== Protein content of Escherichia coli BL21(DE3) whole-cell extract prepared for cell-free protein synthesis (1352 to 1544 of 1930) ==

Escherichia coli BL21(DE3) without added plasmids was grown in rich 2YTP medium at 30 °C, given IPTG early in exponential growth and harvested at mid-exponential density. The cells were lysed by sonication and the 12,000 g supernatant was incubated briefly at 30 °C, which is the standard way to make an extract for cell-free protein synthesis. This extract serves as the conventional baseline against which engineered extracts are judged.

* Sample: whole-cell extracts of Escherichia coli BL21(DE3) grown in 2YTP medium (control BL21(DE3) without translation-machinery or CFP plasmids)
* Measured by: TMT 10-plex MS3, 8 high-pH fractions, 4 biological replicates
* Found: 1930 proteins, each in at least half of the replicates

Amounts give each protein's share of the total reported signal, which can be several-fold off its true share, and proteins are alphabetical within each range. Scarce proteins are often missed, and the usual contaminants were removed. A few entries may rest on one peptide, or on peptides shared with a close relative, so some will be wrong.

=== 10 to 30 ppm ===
argP; astD; bamE; bioH; cbpA; cedA; cpdA; dbpA; dnaG; dnaQ; dtpB; ECBD_0032; ECBD_0069; ECBD_0105; ECBD_0112; ECBD_0160; ECBD_0213; ECBD_0248; ECBD_0276; ECBD_0281; ECBD_0305; ECBD_0346.
ECBD_0347; ECBD_0393; ECBD_0403; ECBD_0468; ECBD_0481; ECBD_0501; ECBD_0527; ECBD_0611; ECBD_0615; ECBD_0667; ECBD_0683; ECBD_0728; ECBD_0737; ECBD_0745; ECBD_0746; ECBD_0785; ECBD_0794; ECBD_0795; ECBD_0830; ECBD_0845; ECBD_0878; ECBD_0938.
ECBD_1023; ECBD_1024; ECBD_1051; ECBD_1086; ECBD_1122; ECBD_1136; ECBD_1162; ECBD_1225; ECBD_1292; ECBD_1417; ECBD_1469; ECBD_1501; ECBD_1644; ECBD_1673; ECBD_1740; ECBD_1744; ECBD_1763; ECBD_1791; ECBD_1794; ECBD_1814; ECBD_1834; ECBD_1853.
ECBD_1857; ECBD_1877; ECBD_1963; ECBD_2023; ECBD_2037; ECBD_2052; ECBD_2190; ECBD_2210; ECBD_2217; ECBD_2248; ECBD_2296; ECBD_2323; ECBD_2326; ECBD_2330; ECBD_2377; ECBD_2378; ECBD_2470; ECBD_2522; ECBD_2534; ECBD_2632; ECBD_2732; ECBD_2745.
ECBD_2776; ECBD_2779; ECBD_2783; ECBD_2837; ECBD_2838; ECBD_2850; ECBD_2931; ECBD_3011; ECBD_3059; ECBD_3060; ECBD_3162; ECBD_3192; ECBD_3197; ECBD_3223; ECBD_3234; ECBD_3242; ECBD_3293; ECBD_3344; ECBD_3350; ECBD_3401; ECBD_3416; ECBD_3496.
ECBD_3506; ECBD_3509; ECBD_3539; ECBD_3549; ECBD_3666; ECBD_3668; ECBD_3747; ECBD_3777; ECBD_3784; ECBD_3792; ECBD_3824; ECBD_3866; ECBD_3872; ECBD_3879; ECBD_3967; ECBD_3975; ECBD_4017; ECBD_4043; ECBD_4143; ECBD_4217; ECBD_4218; ECBD_4227.
ECBD_4250; ECBD_4270; emtA; frdC; fucK; glaH; glnD; gltS; greB; hdfR; iscR; leuB; lipB; mgsA; miaA; mnmC; mraZ; mrdA; mscL; mtfA; mutM; nanE.
nhaB; nlpI; nudC; panZ; pdxA; pepT; purE; purK; purN; queE; rbn; recC; recG; rep; rlmG; rpoS; rsmJ; sbcC; selA; sfsA; sufS; surE.
tatD; tus; ulaG; ulaR; uppS; wecA; yacG; ybeY; ybjQ; ychJ; yebF; yggU; ygiQ; ymdB; ypeA; zapA; zapB.